NADK3, NADH kinase, Arabidopsis thaliana

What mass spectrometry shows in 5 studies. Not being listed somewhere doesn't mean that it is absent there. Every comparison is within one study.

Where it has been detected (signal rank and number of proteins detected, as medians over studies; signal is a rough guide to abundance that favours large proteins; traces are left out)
- seedling: #3600 of 5800 (1 study)
- seed: #4500 of 7800 (1 study)
- whole plant: #5400 of 8300 (2 studies, 3600 to 7300)

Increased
- imbibed (48 h) vs after-ripened seeds, monosomal fraction — seeds of Arabidopsis thaliana accession Cvi-0 — 4.5-fold (n=3)
- nitrogen starvation vs control with nitrogen, in atg7 knockout — Arabidopsis thaliana plants — 1.8-fold (n=4)